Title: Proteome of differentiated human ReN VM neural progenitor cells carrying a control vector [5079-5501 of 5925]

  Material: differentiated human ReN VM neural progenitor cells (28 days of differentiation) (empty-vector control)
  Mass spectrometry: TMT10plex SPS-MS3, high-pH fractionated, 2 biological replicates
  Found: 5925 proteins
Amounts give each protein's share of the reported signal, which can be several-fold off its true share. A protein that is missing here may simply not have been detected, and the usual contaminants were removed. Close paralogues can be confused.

gene,amount (ppm),found_in
CHML,9.4,1/2
NFIC,9.4,1/2
GPAA1,9.3,1/2
BTBD2,9.3,2/2
AGAP1,9.3,2/2
WARS2,9.3,2/2
IGDCC4,9.3,1/2
PBRM1,9.3,2/2
HPS3,9.3,1/2
ENGASE,9.2,1/2
CCDC12,9.2,1/2
TIMELESS,9.2,2/2
BLTP1,9.2,2/2
ABCD1,9.2,1/2
TXNL4B,9.2,1/2
PIGH,9.2,1/2
MSRB2,9.2,2/2
INPP5F,9.2,1/2
ITPK1,9.2,1/2
FOXK2,9.2,1/2
ATP4A,9.2,1/2
SAP30L,9.1,1/2
SMARCD2,9.1,1/2
RIOK1,9.1,2/2
OCRL,9.1,1/2
BBS1,9.1,1/2
TJAP1,9.1,2/2
GGCX,9.1,1/2
TMEM175,9.1,2/2
USP3,9.1,1/2
FEM1B,9.1,1/2
CHD1L,9.1,1/2
PRMT9,9.1,1/2
UBE2A,9.1,2/2
INTS11,9.1,1/2
ADCY6,9,2/2
FZD3,9,1/2
GORAB,9,1/2
ST7,9,1/2
SAMD8,9,2/2
LAMTOR4,8.9,1/2
DIAPH2,8.9,2/2
COX18,8.9,1/2
SCAP,8.9,2/2
RALGAPA1,8.9,1/2
PRKD2,8.9,1/2
USP28,8.8,1/2
GLYR1,8.8,2/2
MTM1,8.8,1/2
RFTN2,8.8,1/2
ACTR3B,8.8,1/2
HLA-B,8.8,1/2
KCTD5,8.8,2/2
P4HTM,8.8,2/2
SRPK1,8.8,2/2
HEATR5B,8.8,1/2
OARD1,8.8,2/2
GSKIP,8.8,1/2
ZNF264,8.8,1/2
HAUS3,8.7,1/2
TMEM209,8.7,1/2
CLP1,8.7,1/2
BRD4,8.7,1/2
ALG2,8.7,1/2
ARHGAP42,8.7,1/2
BARGIN,8.7,1/2
ZFYVE19,8.7,2/2
KATNA1,8.7,1/2
TRIP6,8.7,1/2
ENTPD5,8.6,1/2
CIP2A,8.6,2/2
PLEKHO2,8.6,1/2
OTULIN,8.6,1/2
TNS1,8.6,1/2
RAD17,8.6,1/2
TSPYL1,8.6,1/2
CEP290,8.6,1/2
PKNOX1,8.6,1/2
TRMU,8.5,1/2
PHF23,8.5,1/2
TSC22D2,8.5,2/2
PLXNA3,8.5,1/2
RCBTB2,8.5,1/2
PPP1R9A,8.5,1/2
TK2,8.5,1/2
SETD3,8.5,1/2
HIRA,8.5,1/2
PPP1R18,8.5,2/2
PSMB10,8.5,1/2
GPRASP2,8.5,2/2
GSTT1,8.4,2/2
MALT1,8.4,1/2
KDM4A,8.4,1/2
EIF1AD,8.4,1/2
UBAP1,8.4,1/2
HAUS1,8.4,1/2
ARID4A,8.4,1/2
C2CD2L,8.4,1/2
CDAN1,8.4,2/2
BCKDK,8.4,1/2
DHX37,8.4,2/2
DAB2IP,8.4,1/2
ARHGEF12,8.3,1/2
NEK4,8.3,1/2
RSRC2,8.3,1/2
ANKS1A,8.3,1/2
TDRD7,8.3,1/2
TTL,8.3,2/2
IRF3,8.3,1/2
GAB2,8.2,1/2
MTHFS,8.2,1/2
CRADD,8.2,1/2
GINS4,8.2,1/2
PDCD11,8.2,1/2
WDR45,8.2,1/2
LMF1,8.2,1/2
RCBTB1,8.1,1/2
MON1B,8.1,2/2
TMPPE,8.1,1/2
RHBDF1,8.1,1/2
SCAF4,8.1,1/2
TRIP4,8.1,1/2
BOD1,8.1,1/2
COX11,8,1/2
MTERF1,8,1/2
PLA2G6,8,1/2
PDCD2,8,1/2
BTBD1,8,1/2
REEP2,8,1/2
BPTF,8,1/2
CERS2,8,1/2
OSBP2,8,1/2
RPL37,8,1/2
RNF25,8,1/2
MYO1E,8,2/2
CAMSAP1,7.9,2/2
GPN1,7.9,2/2
DHCR24,7.9,1/2
PFKFB3,7.9,1/2
ANKRD44,7.9,1/2
ID4,7.9,2/2
PRPF38A,7.9,1/2
WRAP53,7.9,2/2
MAN2A2,7.9,1/2
MEN1,7.9,2/2
IMPDH1,7.9,2/2
SCAF11,7.9,1/2
NISCH,7.9,1/2
ENTPD1,7.9,1/2
PAK3,7.9,1/2
NCK2,7.9,1/2
MROH1,7.8,1/2
SASH1,7.8,1/2
NCOA1,7.8,1/2
RBM12B,7.8,1/2
TAB2,7.8,1/2
PPP1R12B,7.8,1/2
EPHA4,7.8,1/2
SIKE1,7.8,1/2
NCOR2,7.8,1/2
BRD9,7.8,1/2
UBE2B,7.8,1/2
EML1,7.8,1/2
KCNJ10,7.8,1/2
PRIM2,7.7,2/2
NR2F2,7.7,1/2
CIAO3,7.7,1/2
PTRH1,7.7,1/2
NUDT19,7.7,2/2
AGO4,7.7,1/2
PSD3,7.7,1/2
GGA3,7.7,1/2
ULK3,7.7,2/2
CASTOR2,7.7,1/2
SARDH,7.6,2/2
ATF6B,7.6,1/2
NDOR1,7.6,1/2
MYO1C,7.6,2/2
FUCA2,7.6,1/2
UBXN2B,7.6,1/2
PMS1,7.6,1/2
GTPBP3,7.6,2/2
HAUS8,7.6,1/2
NEO1,7.6,1/2
WDHD1,7.6,1/2
SGF29,7.6,1/2
OSBPL5,7.6,1/2
YTHDC1,7.6,1/2
PRKD3,7.6,1/2
PANK2,7.6,1/2
CWC22,7.5,1/2
ACBD6,7.5,1/2
EMC10,7.5,2/2
KAT2B,7.5,1/2
ABCA3,7.5,1/2
MEX3D,7.5,1/2
GALC,7.5,1/2
NR3C1,7.5,1/2
TYRO3,7.5,1/2
MTMR3,7.5,2/2
UBAC1,7.5,1/2
RFC1,7.5,1/2
PPP2R5B,7.4,1/2
TEX2,7.4,2/2
NRBP2,7.4,1/2
BMPR1A,7.4,1/2
EXOSC5,7.4,1/2
AS3MT,7.4,1/2
ARL14EP,7.4,1/2
ICMT,7.4,1/2
TTPAL,7.4,2/2
MUL1,7.4,1/2
ALDH1A1,7.3,2/2
MBNL1,7.3,1/2
ARHGEF26,7.3,1/2
CSTF2T,7.3,2/2
NCOA5,7.3,1/2
MTHFSD,7.3,2/2
BLTP2,7.3,1/2
PRMT6,7.3,2/2
NIFK,7.3,1/2
WASF3,7.3,2/2
GLE1,7.3,1/2
AP4E1,7.3,1/2
CEP44,7.3,1/2
SORBS3,7.3,1/2
PTGS1,7.3,1/2
TBC1D22A,7.2,1/2
PIGK,7.2,1/2
SLC25A40,7.2,1/2
CHTOP,7.2,2/2
KATNAL2,7.2,1/2
URB2,7.2,2/2
PARP9,7.2,1/2
GNG10,7.2,1/2
CBX8,7.2,1/2
TCF3,7.2,1/2
UBXN2A,7.2,1/2
TRPS1,7.2,1/2
PRDM10,7.2,1/2
TENM1,7.1,1/2
MTA3,7.1,1/2
FADS1,7.1,1/2
MTSS2,7.1,1/2
CLVS2,7.1,1/2
PDLIM7,7.1,1/2
USP32,7,1/2
LCMT2,7,2/2
ZDHHC2,7,1/2
BMP2K,7,2/2
GAS2L1,7,1/2
CYHR1,7,1/2
GRB10,7,1/2
TAF1,7,2/2
C1orf226,7,1/2
FTSJ1,6.9,1/2
CYP4V2,6.9,2/2
NIBAN2,6.9,1/2
LIG4,6.9,1/2
FANCD2,6.9,1/2
CUL9,6.9,1/2
EP400,6.9,1/2
ITGA3,6.9,1/2
SDAD1,6.8,1/2
CALCOCO2,6.8,1/2
MAP4K5,6.8,1/2
FAM98C,6.8,1/2
FBXO28,6.8,1/2
MRFAP1,6.8,2/2
NR2C2,6.8,1/2
ACTL6B,6.8,1/2
FASTKD2,6.8,1/2
PRKRIP1,6.8,1/2
AVL9,6.8,1/2
HELLS,6.8,1/2
PROS1,6.7,1/2
CSNK1G2,6.7,1/2
POGK,6.7,2/2
TASOR,6.7,2/2
ASTN1,6.7,1/2
WDR17,6.7,1/2
ADGRB1,6.7,1/2
KHNYN,6.7,1/2
PURG,6.7,1/2
STK26,6.7,2/2
ESF1,6.6,1/2
RICTOR,6.6,2/2
DOK1,6.6,2/2
ZNF451,6.6,1/2
SLC19A1,6.6,1/2
DAGLB,6.6,2/2
NFKBIE,6.6,2/2
LRRN1,6.6,1/2
PCNT,6.6,1/2
SLC25A18,6.6,1/2
SNX18,6.6,1/2
SIPA1L3,6.6,1/2
ARRB1,6.6,2/2
OGFRL1,6.6,1/2
CCDC102A,6.6,1/2
SLC25A15,6.6,1/2
DENND5A,6.6,1/2
RSPRY1,6.6,1/2
YJU2B,6.6,1/2
SMPD2,6.6,1/2
SUPT7L,6.6,1/2
LRCH4,6.6,1/2
DLL3,6.6,1/2
DLG4,6.5,1/2
ITPRIP,6.5,1/2
ARHGAP32,6.5,1/2
HDAC10,6.5,1/2
LTBP3,6.5,1/2
CCDC91,6.5,1/2
PAOX,6.4,1/2
CCDC9,6.4,1/2
TRAPPC12,6.4,1/2
INTS9,6.4,2/2
GPCPD1,6.4,1/2
DOP1B,6.4,1/2
TADA3,6.4,2/2
SLC2A13,6.3,2/2
SMC6,6.3,1/2
UBR2,6.3,1/2
KCTD17,6.3,1/2
HLA-E,6.3,1/2
KIAA1217,6.3,1/2
BAZ1B,6.3,1/2
AGAP3,6.3,2/2
TOP3B,6.3,1/2
RGS20,6.3,1/2
ZMYND8,6.3,1/2
MARS2,6.3,1/2
ZC3H4,6.3,2/2
RSAD1,6.2,2/2
MED21,6.2,1/2
DNMBP,6.2,1/2
PPP3R1,6.2,2/2
DLG2,6.2,2/2
AKAP1,6.2,2/2
TRMT1L,6.2,1/2
ME3,6.2,1/2
POLR1G,6.1,2/2
MREG,6.1,1/2
MASP1,6.1,1/2
GBP1,6.1,1/2
PROM1,6,1/2
PHC2,6,1/2
C8orf33,6,1/2
ZC3H7B,6,1/2
CYTH1,6,1/2
CAMKK2,6,1/2
DTNBP1,6,1/2
PRKG1,6,1/2
TUT4,6,1/2
ATR,6,1/2
SYBU,6,2/2
SGCB,6,1/2
TNFAIP2,6,2/2
CALCRL,6,1/2
KIF7,6,1/2
BCAM,6,1/2
TMEM132A,5.9,1/2
NACAD,5.9,1/2
UPF2,5.9,1/2
FBLL1,5.9,1/2
GATAD2A,5.9,1/2
MFAP1,5.9,1/2
GTDC1,5.9,1/2
STK10,5.9,2/2
HSP90AA4P,5.9,1/2
UTP14A,5.9,1/2
ZFYVE16,5.9,1/2
PLS1,5.9,1/2
ATP1A4,5.9,1/2
DAPK1,5.9,1/2
SP1,5.9,1/2
VPS72,5.8,1/2
IRS2,5.8,2/2
ELOA,5.8,1/2
POLR3F,5.8,2/2
WDR59,5.8,1/2
DNAJC21,5.8,1/2
MTO1,5.8,1/2
TBC1D10A,5.8,1/2
SNX32,5.7,1/2
USP4,5.7,2/2
NRDE2,5.7,1/2
RPS6KA1,5.7,1/2
HYI,5.7,2/2
BRAT1,5.7,2/2
PRIM1,5.7,1/2
RFX1,5.7,1/2
PIGQ,5.7,1/2
SRBD1,5.7,2/2
SIPA1L2,5.7,2/2
DDX47,5.7,1/2
ZEB2,5.7,1/2
GRID1,5.7,1/2
ZSWIM8,5.7,1/2
NCOR1,5.6,1/2
USP25,5.6,1/2
SIRPA,5.6,1/2
CHST14,5.6,1/2
XPO6,5.6,1/2
SGSH,5.6,1/2
WTAP,5.6,1/2
REPS1,5.6,1/2
ZFP91,5.5,1/2
NDFIP1,5.5,1/2
XPC,5.5,1/2
GPATCH8,5.5,2/2
SBNO1,5.5,1/2
PDGFRB,5.5,1/2
KLHL26,5.5,1/2
POMGNT1,5.5,1/2
CHUK,5.5,1/2
NLGN2,5.5,1/2
SLC4A7,5.5,2/2
RND2,5.5,1/2
SUCO,5.5,1/2
PIGG,5.4,1/2
TMEM259,5.4,1/2